Proteome of parental human MIA PaCa-2 pancreatic cancer cells [1-330 of 1323]

Untransfected MIA PaCa-2 cells, a human pancreatic carcinoma line, were grown in high-glucose DMEM with serum and analysed as whole-cell lysates by label-free SWATH mass spectrometry. They served as the baseline for a study of PGRMC1 (progesterone receptor membrane component 1), a heme-binding membrane protein whose phosphorylation at serines 57 and 181 and tyrosine 180 was altered by expressing mutant versions in these cells. In culture the line grows mostly as flattened, mesenchymal-shaped adherent cells, with some rounded and floating cells.

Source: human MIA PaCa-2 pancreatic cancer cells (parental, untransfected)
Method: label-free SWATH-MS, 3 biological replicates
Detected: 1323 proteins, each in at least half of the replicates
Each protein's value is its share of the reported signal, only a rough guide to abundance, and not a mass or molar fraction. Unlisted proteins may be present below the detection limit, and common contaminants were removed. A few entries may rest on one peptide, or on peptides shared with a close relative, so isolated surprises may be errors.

Vimentin (VIM) [P08670]: 9.7%; Glyceraldehyde-3-phosphate dehydrogenase (GAPDH) [P04406]: 3.6%; Pyruvate kinase PKM (PKM) [P14618]: 2.3%; Histone H4 (H4C1) [P62805]: 1.9%; Alpha-enolase (ENO1) [P06733]: 1.7%; Peptidyl-prolyl cis-trans isomerase A (PPIA) [P62937]: 1.7%; Triosephosphate isomerase (TPI1) [P60174]: 1.5%; Stress-70 protein, mitochondrial (HSPA9) [P38646]: 1.5%; Histone H2AX (H2AX) [P16104]: 1.5%; 60 kDa heat shock protein, mitochondrial (HSPD1) [P10809]: 1.5%; Heat shock cognate 71 kDa protein (HSPA8) [P11142]: 1.4%; Histone H2B type F-S (H2BC12L) [P57053]: 1.4%; Elongation factor 2 (EEF2) [P13639]: 1.2%; Elongation factor 1-alpha 1 (EEF1A1) [P68104]: 1.1%; Fructose-bisphosphate aldolase A (ALDOA) [P04075]: 1.1%.
Annexin A1 (ANXA1) [P04083]: 1%; ATP synthase F(1) complex subunit beta, mitochondrial (ATP5F1B) [P06576]: 0.93%; ATP synthase F(1) complex subunit alpha, mitochondrial (ATP5F1A) [P25705]: 0.91%; Neuroblast differentiation-associated protein AHNAK (AHNAK) [Q09666]: 0.86%; Keratin, type II cytoskeletal 8 (KRT8) [P05787]: 0.84%; Profilin-1 (PFN1) [P07737]: 0.84%; Heat shock protein HSP 90-beta (HSP90AB1) [P08238]: 0.82%; Phosphoglycerate kinase 1 (PGK1) [P00558]: 0.8%; Nucleophosmin (NPM1) [P06748]: 0.79%; Cofilin-1 (CFL1) [P23528]: 0.77%; Annexin A2 (ANXA2) [P07355]: 0.75%; Heterogeneous nuclear ribonucleoproteins A2/B1 (HNRNPA2B1) [P22626]: 0.74%; Ubiquitin-like modifier-activating enzyme 1 (UBA1) [P22314]: 0.73%; 10 kDa heat shock protein, mitochondrial (HSPE1) [P61604]: 0.7%; Malate dehydrogenase, mitochondrial (MDH2) [P40926]: 0.66%.
Peroxiredoxin-1 (PRDX1) [Q06830]: 0.65%; L-lactate dehydrogenase A chain (LDHA) [P00338]: 0.64%; Heat shock protein HSP 90-alpha (HSP90AA1) [P07900]: 0.6%; Endoplasmic reticulum chaperone BiP (HSPA5) [P11021]: 0.6%; Peroxiredoxin-6 (PRDX6) [P30041]: 0.59%; Non-selective voltage-gated ion channel VDAC1 (VDAC1) [P21796]: 0.58%; Glycogen phosphorylase, brain form (PYGB) [P11216]: 0.54%; Heterogeneous nuclear ribonucleoprotein K (HNRNPK) [P61978]: 0.53%; Keratin, type I cytoskeletal 18 (KRT18) [P05783]: 0.49%; Heat shock protein beta-1 (HSPB1) [P04792]: 0.47%; Nucleolin (NCL) [P19338]: 0.47%; Galectin-1 (LGALS1) [P09382]: 0.46%; Macrophage migration inhibitory factor (MIF) [P14174]: 0.46%; Aldehyde dehydrogenase 1A1 (ALDH1A1) [P00352]: 0.46%; Heat shock 70 kDa protein 4 (HSPA4) [P34932]: 0.43%.
Large ribosomal subunit protein P2 (RPLP2) [P05387]: 0.42%; Prohibitin 1 (PHB1) [P35232]: 0.41%; 14-3-3 protein theta (YWHAQ) [P27348]: 0.41%; Tubulin beta chain (TUBB) [P07437]: 0.41%; Elongation factor Tu, mitochondrial (TUFM) [P49411]: 0.4%; Heat shock protein 75 kDa, mitochondrial (TRAP1) [Q12931]: 0.4%; Small ribosomal subunit protein uS2 (RPSA) [P08865]: 0.4%; Tryptophan--tRNA ligase, cytoplasmic (WARS1) [P23381]: 0.38%; 14-3-3 protein zeta/delta (YWHAZ) [P63104]: 0.38%; Tubulin beta-4B chain (TUBB4B) [P68371]: 0.37%; Calnexin (CANX) [P27824]: 0.36%; Thioredoxin reductase 1, cytoplasmic (TXNRD1) [Q16881]: 0.34%; GTP-binding nuclear protein Ran (RAN) [P62826]: 0.34%; Filamin-B (FLNB) [O75369]: 0.33%; Clathrin heavy chain 1 (CLTC) [Q00610]: 0.32%.
Glutathione S-transferase P (GSTP1) [P09211]: 0.32%; 14-3-3 protein epsilon (YWHAE) [P62258]: 0.32%; Prosaposin (PSAP) [P07602]: 0.29%; Peroxiredoxin-5, mitochondrial (PRDX5) [P30044]: 0.29%; Complement component 1 Q subcomponent-binding protein, mitochondrial (C1QBP) [Q07021]: 0.29%; Transitional endoplasmic reticulum ATPase (VCP) [P55072]: 0.28%; Chloride intracellular channel protein 1 (CLIC1) [O00299]: 0.28%; Vinculin (VCL) [P18206]: 0.27%; Large ribosomal subunit protein uL10 (RPLP0) [P05388]: 0.27%; Protein disulfide-isomerase A6 (PDIA6) [Q15084]: 0.26%; Protein S100-A4 (S100A4) [P26447]: 0.25%; Prelamin-A/C (LMNA) [P02545]: 0.25%; Trifunctional enzyme subunit alpha, mitochondrial (HADHA) [P40939]: 0.25%; D-3-phosphoglycerate dehydrogenase (PHGDH) [O43175]: 0.24%; Superoxide dismutase [Cu-Zn] (SOD1) [P00441]: 0.24%.
Heterogeneous nuclear ribonucleoproteins C1/C2 (HNRNPC) [P07910]: 0.23%; Aspartate aminotransferase, mitochondrial (GOT2) [P00505]: 0.23%; Actin, cytoplasmic 1 (ACTB) [P60709]: 0.23%; Galectin-3 (LGALS3) [P17931]: 0.23%; Prothymosin alpha (PTMA) [P06454]: 0.23%; Prohibitin-2 (PHB2) [Q99623]: 0.22%; Phosphatidylethanolamine-binding protein 1 (PEBP1) [P30086]: 0.22%; Protein disulfide-isomerase A3 (PDIA3) [P30101]: 0.21%; Large ribosomal subunit protein uL4 (RPL4) [P36578]: 0.21%; Non-selective voltage-gated ion channel VDAC2 (VDAC2) [P45880]: 0.21%; Enoyl-CoA hydratase, mitochondrial (ECHS1) [P30084]: 0.2%; Elongation factor 1-gamma (EEF1G) [P26641]: 0.2%; DNA-dependent protein kinase catalytic subunit (PRKDC) [P78527]: 0.2%; Lamin-B1 (LMNB1) [P20700]: 0.2%; Large ribosomal subunit protein eL18 (RPL18) [Q07020]: 0.2%.
Thioredoxin (TXN) [P10599]: 0.19%; Myosin-9 (MYH9) [P35579]: 0.18%; ADP/ATP translocase 2 (SLC25A5) [P05141]: 0.18%; Non-selective voltage-gated ion channel VDAC3 (VDAC3) [Q9Y277]: 0.18%; Importin subunit beta-1 (KPNB1) [Q14974]: 0.18%; X-ray repair cross-complementing protein 6 (XRCC6) [P12956]: 0.18%; Small ribosomal subunit protein uS7 (RPS5) [P46782]: 0.17%; Peptidyl-prolyl cis-trans isomerase B (PPIB) [P23284]: 0.17%; Large ribosomal subunit protein uL11 (RPL12) [P30050]: 0.17%; Transketolase (TKT) [P29401]: 0.17%; Large ribosomal subunit protein P1 (RPLP1) [P05386]: 0.17%; Protein S100-A11 (S100A11) [P31949]: 0.17%; Rab GDP dissociation inhibitor beta (GDI2) [P50395]: 0.17%; Thioredoxin-dependent peroxide reductase, mitochondrial (PRDX3) [P30048]: 0.16%; Malate dehydrogenase, cytoplasmic (MDH1) [P40925]: 0.16%.
Phosphoglycerate mutase 1 (PGAM1) [P18669]: 0.16%; T-complex protein 1 subunit beta (CCT2) [P78371]: 0.16%; Heterogeneous nuclear ribonucleoprotein A1 (HNRNPA1) [P09651]: 0.16%; Elongation factor 1-beta (EEF1B2) [P24534]: 0.16%; Eukaryotic translation initiation factor 5A-1 (EIF5A) [P63241]: 0.16%; Protein SET (SET) [Q01105]: 0.16%; Annexin A6 (ANXA6) [P08133]: 0.16%; Actin, alpha cardiac muscle 1 (ACTC1) [P68032]: 0.16%; Small ribosomal subunit protein eS4, X isoform (RPS4X) [P62701]: 0.16%; Adenylyl cyclase-associated protein 1 (CAP1) [Q01518]: 0.16%; 14-3-3 protein gamma (YWHAG) [P61981]: 0.16%; Polypyrimidine tract-binding protein 1 (PTBP1) [P26599]: 0.16%; Heterogeneous nuclear ribonucleoprotein D0 (HNRNPD) [Q14103]: 0.16%; Bifunctional purine biosynthesis protein ATIC (ATIC) [P31939]: 0.16%; Phosphoenolpyruvate carboxykinase [GTP], mitochondrial (PCK2) [Q16822]: 0.15%.
T-complex protein 1 subunit gamma (CCT3) [P49368]: 0.15%; Small ribosomal subunit protein uS5 (RPS2) [P15880]: 0.15%; T-complex protein 1 subunit theta (CCT8) [P50990]: 0.15%; Endoplasmin (HSP90B1) [P14625]: 0.15%; P08107: 0.15%; Glucosidase 2 subunit beta (PRKCSH) [P14314]: 0.14%; Carbonyl reductase [NADPH] 1 (CBR1) [P16152]: 0.14%; Ubiquitin-ribosomal protein eS31 fusion protein (RPS27A) [P62979]: 0.14%; Stathmin (STMN1) [P16949]: 0.14%; Heterogeneous nuclear ribonucleoprotein U (HNRNPU) [Q00839]: 0.14%; Phosphoserine aminotransferase (PSAT1) [Q9Y617]: 0.14%; Ribonuclease inhibitor (RNH1) [P13489]: 0.13%; Peroxiredoxin-2 (PRDX2) [P32119]: 0.13%; Large ribosomal subunit protein eL8 (RPL7A) [P62424]: 0.13%; Protein disulfide-isomerase (P4HB) [P07237]: 0.13%.
Perilipin-3 (PLIN3) [O60664]: 0.13%; Solute carrier family 25 member 3 (SLC25A3) [Q00325]: 0.13%; Serpin H1 (SERPINH1) [P50454]: 0.13%; T-complex protein 1 subunit delta (CCT4) [P50991]: 0.13%; Glycine--tRNA ligase (GARS1) [P41250]: 0.13%; Small ribosomal subunit protein eS6 (RPS6) [P62753]: 0.12%; Interleukin enhancer-binding factor 3 (ILF3) [Q12906]: 0.12%; Macrophage-capping protein (CAPG) [P40121]: 0.12%; Small ribosomal subunit protein eS8 (RPS8) [P62241]: 0.12%; Small ribosomal subunit protein RACK1 (RACK1) [P63244]: 0.12%; Leucine-rich PPR motif-containing protein, mitochondrial (LRPPRC) [P42704]: 0.12%; Stress-induced-phosphoprotein 1 (STIP1) [P31948]: 0.12%; Tubulin alpha-1B chain (TUBA1B) [P68363]: 0.12%; Aconitate hydratase, mitochondrial (ACO2) [Q99798]: 0.11%; ATP synthase peripheral stalk subunit OSCP, mitochondrial (ATP5PO) [P48047]: 0.11%.
Proteasome activator complex subunit 1 (PSME1) [Q06323]: 0.11%; Ras GTPase-activating-like protein IQGAP1 (IQGAP1) [P46940]: 0.11%; Calpain-2 catalytic subunit (CAPN2) [P17655]: 0.11%; Neutral alpha-glucosidase AB (GANAB) [Q14697]: 0.11%; Dolichyl-diphosphooligosaccharide--protein glycosyltransferase subunit 1 (RPN1) [P04843]: 0.11%; Parkinson disease protein 7 (PARK7) [Q99497]: 0.11%; Small ribosomal subunit protein eS10 (RPS10) [P46783]: 0.11%; Splicing factor, proline- and glutamine-rich (SFPQ) [P23246]: 0.11%; Large ribosomal subunit protein eL14 (RPL14) [P50914]: 0.11%; Filamin-A (FLNA) [P21333]: 0.11%; Glutamate dehydrogenase 1, mitochondrial (GLUD1) [P00367]: 0.11%; 6-phosphogluconate dehydrogenase, decarboxylating (PGD) [P52209]: 0.11%; Large ribosomal subunit protein uL30 (RPL7) [P18124]: 0.11%; Histone H1.5 (H1-5) [P16401]: 0.11%; Elongation factor 1-delta (EEF1D) [P29692]: 0.11%.
Heterogeneous nuclear ribonucleoprotein M (HNRNPM) [P52272]: 0.11%; Small ribosomal subunit protein uS3 (RPS3) [P23396]: 0.11%; P62158: 0.1%; Interleukin enhancer-binding factor 2 (ILF2) [Q12905]: 0.1%; ADP/ATP translocase 3 (SLC25A6) [P12236]: 0.1%; Actin, cytoplasmic 2 (ACTG1) [P63261]: 0.1%; Far upstream element-binding protein 2 (KHSRP) [Q92945]: 0.1%; Small ribosomal subunit protein uS9 (RPS16) [P62249]: 0.1%; Serine--tRNA ligase, cytoplasmic (SARS1) [P49591]: 0.1%; Small ribosomal subunit protein uS15 (RPS13) [P62277]: 0.1%; Small ribosomal subunit protein eS25 (RPS25) [P62851]: 0.099%; Cytochrome b-c1 complex subunit 1, mitochondrial (UQCRC1) [P31930]: 0.098%; Aspartate aminotransferase, cytoplasmic (GOT1) [P17174]: 0.098%; Nucleolar RNA helicase 2 (DDX21) [Q9NR30]: 0.098%; Large ribosomal subunit protein uL15 (RPL27A) [P46776]: 0.097%.
Adenylate kinase 2, mitochondrial (AK2) [P54819]: 0.097%; Heterogeneous nuclear ribonucleoprotein Q (SYNCRIP) [O60506]: 0.096%; Small ribosomal subunit protein eS19 (RPS19) [P39019]: 0.095%; Stomatin-like protein 2, mitochondrial (STOML2) [Q9UJZ1]: 0.095%; Serine/arginine-rich splicing factor 1 (SRSF1) [Q07955]: 0.094%; Lactoylglutathione lyase (GLO1) [Q04760]: 0.093%; Large ribosomal subunit protein eL22 (RPL22) [P35268]: 0.093%; Glucose-6-phosphate isomerase (GPI) [P06744]: 0.093%; Transaldolase (TALDO1) [P37837]: 0.091%; Serine hydroxymethyltransferase, mitochondrial (SHMT2) [P34897]: 0.09%; ATP-dependent RNA helicase A (DHX9) [Q08211]: 0.089%; C-1-tetrahydrofolate synthase, cytoplasmic (MTHFD1) [P11586]: 0.089%; Annexin A5 (ANXA5) [P08758]: 0.089%; Proteasome subunit alpha type-7 (PSMA7) [O14818]: 0.089%; Lupus La protein (SSB) [P05455]: 0.088%.
Alanine--tRNA ligase, cytoplasmic (AARS1) [P49588]: 0.086%; Purine nucleoside phosphorylase (PNP) [P00491]: 0.086%; Very long-chain specific acyl-CoA dehydrogenase, mitochondrial (ACADVL) [P49748]: 0.086%; High mobility group protein B1 (HMGB1) [P09429]: 0.086%; Poly(rC)-binding protein 2 (PCBP2) [Q15366]: 0.086%; Hsc70-interacting protein (ST13) [P50502]: 0.084%; Alpha-aminoadipic semialdehyde dehydrogenase (ALDH7A1) [P49419]: 0.083%; Activated RNA polymerase II transcriptional coactivator p15 (SUB1) [P53999]: 0.083%; Small ribosomal subunit protein eS28 (RPS28) [P62857]: 0.083%; CD44 antigen (CD44) [P16070]: 0.083%; Asparagine--tRNA ligase, cytoplasmic (NARS1) [O43776]: 0.083%; Y-box-binding protein 1 (YBX1) [P67809]: 0.082%; Cystatin-B (CSTB) [P04080]: 0.082%; Cytochrome c oxidase subunit 2 (MT-CO2) [P00403]: 0.081%; Small ribosomal subunit protein uS10 (RPS20) [P60866]: 0.081%.
T-complex protein 1 subunit zeta (CCT6A) [P40227]: 0.081%; Ubiquitin-conjugating enzyme E2 L3 (UBE2L3) [P68036]: 0.081%; Adipogenesis regulatory factor (ADIRF) [Q15847]: 0.081%; Trifunctional enzyme subunit beta, mitochondrial (HADHB) [P55084]: 0.08%; Large ribosomal subunit protein uL22 (RPL17) [P18621]: 0.08%; Small ribosomal subunit protein eS17 (RPS17) [P08708]: 0.079%; ATP-citrate synthase (ACLY) [P53396]: 0.079%; Small ribosomal subunit protein eS12 (RPS12) [P25398]: 0.078%; Trifunctional purine biosynthetic protein adenosine-3 (GART) [P22102]: 0.078%; Tropomyosin alpha-3 chain (TPM3) [P06753]: 0.078%; Major vault protein (MVP) [Q14764]: 0.077%; Leucine-rich repeat-containing protein 59 (LRRC59) [Q96AG4]: 0.077%; NAD(P)H dehydrogenase [quinone] 1 (NQO1) [P15559]: 0.077%; Transgelin-2 (TAGLN2) [P37802]: 0.076%; Histone H2A.V (H2AZ2) [Q71UI9]: 0.076%.
D-dopachrome decarboxylase (DDT) [P30046]: 0.076%; Reticulon-4 (RTN4) [Q9NQC3]: 0.076%; Flavin reductase (NADPH) (BLVRB) [P30043]: 0.074%; Large ribosomal subunit protein uL14 (RPL23) [P62829]: 0.074%; Polyadenylate-binding protein 1 (PABPC1) [P11940]: 0.074%; Large ribosomal subunit protein uL1 (RPL10A) [P62906]: 0.073%; Isocitrate dehydrogenase [NADP] cytoplasmic (IDH1) [O75874]: 0.073%; T-complex protein 1 subunit eta (CCT7) [Q99832]: 0.073%; MICOS complex subunit MIC60 (IMMT) [Q16891]: 0.072%; Eukaryotic translation initiation factor 4H (EIF4H) [Q15056]: 0.072%; Ras-related protein Rab-7a (RAB7A) [P51149]: 0.072%; Protein disulfide-isomerase A4 (PDIA4) [P13667]: 0.071%; Inorganic pyrophosphatase (PPA1) [Q15181]: 0.071%; Tubulin beta-2A chain (TUBB2A) [Q13885]: 0.071%; Histidine--tRNA ligase, cytoplasmic (HARS1) [P12081]: 0.07%.
Protein-glutamine gamma-glutamyltransferase 2 (TGM2) [P21980]: 0.07%; Electron transfer flavoprotein subunit alpha, mitochondrial (ETFA) [P13804]: 0.07%; Arginine--tRNA ligase, cytoplasmic (RARS1) [P54136]: 0.069%; Bifunctional glutamate/proline--tRNA ligase (EPRS1) [P07814]: 0.069%; RuvB-like 1 (RUVBL1) [Q9Y265]: 0.069%; Poly(rC)-binding protein 1 (PCBP1) [Q15365]: 0.068%; RNA-binding protein FUS (FUS) [P35637]: 0.068%; Puromycin-sensitive aminopeptidase (NPEPPS) [P55786]: 0.067%; Nascent polypeptide-associated complex subunit alpha (NACA) [Q13765]: 0.066%; Acetyl-CoA acetyltransferase, mitochondrial (ACAT1) [P24752]: 0.066%; Obg-like ATPase 1 (OLA1) [Q9NTK5]: 0.066%; Ubiquitin-conjugating enzyme E2 N (UBE2N) [P61088]: 0.066%; Eukaryotic initiation factor 4A-I (EIF4A1) [P60842]: 0.066%; Large ribosomal subunit protein uL5 (RPL11) [P62913]: 0.065%; Small ribosomal subunit protein uS13 (RPS18) [P62269]: 0.065%.
Ezrin (EZR) [P15311]: 0.065%; Large ribosomal subunit protein uL13 (RPL13A) [P40429]: 0.064%; Serine/threonine-protein phosphatase 2A 65 kDa regulatory subunit A alpha isoform (PPP2R1A) [P30153]: 0.063%; Ras-related protein Rab-2A (RAB2A) [P61019]: 0.063%; Cytochrome c oxidase subunit 6B1 (COX6B1) [P14854]: 0.062%; Adenosylhomocysteinase (AHCY) [P23526]: 0.062%; Myosin light polypeptide 6 (MYL6) [P60660]: 0.061%; DNA repair nuclease/redox regulator APEX1 (APEX1) [P27695]: 0.061%; Single-stranded DNA-binding protein, mitochondrial (SSBP1) [Q04837]: 0.061%; Calcyclin-binding protein (CACYBP) [Q9HB71]: 0.06%; Fatty acid synthase (FASN) [P49327]: 0.059%; RNA-binding motif protein, X chromosome (RBMX) [P38159]: 0.059%; Cytochrome c oxidase subunit 5B, mitochondrial (COX5B) [P10606]: 0.059%; Cytochrome c (CYCS) [P99999]: 0.057%; T-complex protein 1 subunit alpha (TCP1) [P17987]: 0.057%.
Heterogeneous nuclear ribonucleoprotein F (HNRNPF) [P52597]: 0.057%; Tubulin alpha-1C chain (TUBA1C) [Q9BQE3]: 0.056%; Cytochrome b5 type B (CYB5B) [O43169]: 0.056%; Tubulin-specific chaperone A (TBCA) [O75347]: 0.056%; ADP-ribosylation factor 3 (ARF3) [P61204]: 0.056%; Heterogeneous nuclear ribonucleoprotein A3 (HNRNPA3) [P51991]: 0.055%; Proteasome subunit alpha type-6 (PSMA6) [P60900]: 0.055%; Dynamin-1-like protein (DNM1L) [O00429]: 0.055%; Small ribosomal subunit protein uS4 (RPS9) [P46781]: 0.054%; Chromobox protein homolog 3 (CBX3) [Q13185]: 0.054%; Large ribosomal subunit protein eL6 (RPL6) [Q02878]: 0.054%; Insulin-like growth factor 2 mRNA-binding protein 3 (IGF2BP3) [O00425]: 0.053%; Cathepsin D (CTSD) [P07339]: 0.053%; 6-phosphogluconolactonase (PGLS) [O95336]: 0.053%; Peroxisomal multifunctional enzyme type 2 (HSD17B4) [P51659]: 0.053%.
Elongation factor 1-alpha 2 (EEF1A2) [Q05639]: 0.053%; Matrin-3 (MATR3) [P43243]: 0.053%; X-ray repair cross-complementing protein 5 (XRCC5) [P13010]: 0.052%; Calreticulin (CALR) [P27797]: 0.052%; Eukaryotic translation initiation factor 4 gamma 1 (EIF4G1) [Q04637]: 0.052%; ELAV-like protein 1 (ELAVL1) [Q15717]: 0.052%; Transcription intermediary factor 1-beta (TRIM28) [Q13263]: 0.051%; Vesicle-associated membrane protein-associated protein A (VAPA) [Q9P0L0]: 0.051%; 3-ketoacyl-CoA thiolase, mitochondrial (ACAA2) [P42765]: 0.051%; Myoferlin (MYOF) [Q9NZM1]: 0.051%; Serine/arginine-rich splicing factor 2 (SRSF2) [Q01130]: 0.05%; Ubiquitin carboxyl-terminal hydrolase 14 (USP14) [P54578]: 0.05%; Large ribosomal subunit protein eL27 (RPL27) [P61353]: 0.05%; Lon protease homolog, mitochondrial (LONP1) [P36776]: 0.049%; Ubiquitin carboxyl-terminal hydrolase 5 (USP5) [P45974]: 0.049%.
Reticulocalbin-1 (RCN1) [Q15293]: 0.049%; Nicotinamide phosphoribosyltransferase (NAMPT) [P43490]: 0.049%; Kinectin (KTN1) [Q86UP2]: 0.049%; Small nuclear ribonucleoprotein Sm D3 (SNRPD3) [P62318]: 0.049%; T-complex protein 1 subunit epsilon (CCT5) [P48643]: 0.049%; Plastin-3 (PLS3) [P13797]: 0.049%; Proteasome subunit alpha type-5 (PSMA5) [P28066]: 0.049%; Eukaryotic translation initiation factor 2 subunit 1 (EIF2S1) [P05198]: 0.049%; Polyadenylate-binding protein 2 (PABPN1) [Q86U42]: 0.049%; Cullin-associated NEDD8-dissociated protein 1 (CAND1) [Q86VP6]: 0.048%; Myb-binding protein 1A (MYBBP1A) [Q9BQG0]: 0.048%; 26S proteasome regulatory subunit 10B (PSMC6) [P62333]: 0.048%; ATP synthase peripheral stalk subunit d, mitochondrial (ATP5PD) [O75947]: 0.047%; Plectin (PLEC) [Q15149]: 0.047%; Glutathione S-transferase omega-1 (GSTO1) [P78417]: 0.047%.
Small ubiquitin-related modifier 4 (SUMO4) [Q6EEV6]: 0.046%; Calpain small subunit 1 (CAPNS1) [P04632]: 0.046%; Adenosine 5'-monophosphoramidase HINT1 (HINT1) [P49773]: 0.046%; Large ribosomal subunit protein eL31 (RPL31) [P62899]: 0.046%; Eukaryotic peptide chain release factor subunit 1 (ETF1) [P62495]: 0.046%; Small ribosomal subunit protein eS7 (RPS7) [P62081]: 0.046%; High mobility group protein HMG-I/HMG-Y (HMGA1) [P17096]: 0.045%; Heat shock protein 105 kDa (HSPH1) [Q92598]: 0.045%; NADH dehydrogenase [ubiquinone] iron-sulfur protein 3, mitochondrial (NDUFS3) [O75489]: 0.044%; Eukaryotic translation initiation factor 2 subunit 3 (EIF2S3) [P41091]: 0.044%; 26S proteasome regulatory subunit 6A (PSMC3) [P17980]: 0.044%; Aldo-keto reductase family 1 member C1 (AKR1C1) [Q04828]: 0.044%; DNA replication licensing factor MCM2 (MCM2) [P49736]: 0.044%; Ubiquitin-like FUBI-ribosomal protein eS30 fusion protein (FAU) [P62861]: 0.044%; Talin-1 (TLN1) [Q9Y490]: 0.044%.

Vimentin leads the list by a wide margin, which fits the mesenchymal-like character of MIA PaCa-2, while the epithelial keratins 8 and 18 are also detected at lower levels. Glycolytic enzymes (GAPDH, pyruvate kinase, enolase, triosephosphate isomerase, aldolase A, phosphoglycerate kinase and lactate dehydrogenase A) rank among the most abundant proteins, alongside histones, translation elongation factors and cytosolic and mitochondrial chaperones. Values are each protein's share of the total protein signal, not absolute amounts. The three replicates are separate cultures of the one cell line at different passages, not independent sources.